IRC21 Increased recombination centers protein 21, Saccharomyces cerevisiae

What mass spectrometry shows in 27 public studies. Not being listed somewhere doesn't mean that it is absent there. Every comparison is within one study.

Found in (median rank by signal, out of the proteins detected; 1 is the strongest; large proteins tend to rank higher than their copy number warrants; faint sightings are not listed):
- cultured cells [no. 2100 of 3800 (24 studies, middle half 1800 to 2600)]

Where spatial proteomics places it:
- cytosol [yeast cells]

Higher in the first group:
- whole cells of Saccharomyces cerevisiae strain BY4741; oleate vs glucose as carbon source: 2.3-fold (n=4)

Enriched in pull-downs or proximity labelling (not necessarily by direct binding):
- anti-HA pull-downs from Saccharomyces cerevisiae cell lysates; HA-PUB1 WT pull-down vs background control pull-down: 4.5-fold (n=5)